Title: GstE3 (FI01423p) in Drosophila melanogaster

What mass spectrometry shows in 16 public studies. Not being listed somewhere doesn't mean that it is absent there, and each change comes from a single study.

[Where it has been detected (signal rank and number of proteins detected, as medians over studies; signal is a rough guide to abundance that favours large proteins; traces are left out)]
- midgut | no. 100 of 1900 (2 studies, 94 to 110)
- prepupa | no. 400 of 6900 (1 study)
- S2R+ cells | no. 350 of 4200 (1 study)
- larva | no. 400 of 5100 (2 studies, 390 to 420)
- testis | no. 540 of 5700 (1 study)
- head | no. 940 of 5300 (3 studies, 870 to 2000)
- S2 cells (Drosophila melanogaster with Cricket paralysis virus) | no. 500 of 1400 (1 study)
- whole body | no. 870 of 3100 (3 studies, 540 to 1200)
- flight muscle | no. 820 of 2200 (1 study)
- S2 cells | no. 780 of 1400 (1 study)

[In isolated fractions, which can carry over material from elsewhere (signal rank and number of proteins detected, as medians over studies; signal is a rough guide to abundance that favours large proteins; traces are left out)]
- L2-4 cells, cytoplasm | no. 230 of 3300 (1 study)
- L2-4 cells, membranes | no. 360 of 3900 (1 study)
- L2-4 cells, soluble nuclear extract | no. 450 of 3800 (1 study)
- L2-4 cells, chromatin | no. 510 of 3400 (1 study)

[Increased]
- POLγ exonuclease-deficient mtDNA mutator vs tamas wild-type control, in fat body of third instar Drosophila melanogaster larvae: 4.1x (n=4)
- P. entomophila infection (6 h) vs uninfected, in dissected guts of adult male Drosophila melanogaster: 1.8x (n=5)
- P. entomophila infection (16 h) vs uninfected, in dissected guts of adult male Drosophila melanogaster: 1.9x (n=5)
- salm knockdown vs wild type, in indirect flight muscles of adult Drosophila melanogaster: 6.6x (n=2)

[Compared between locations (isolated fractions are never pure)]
- jump muscle vs flight muscle, in Drosophila melanogaster: 1.8x higher (n=2)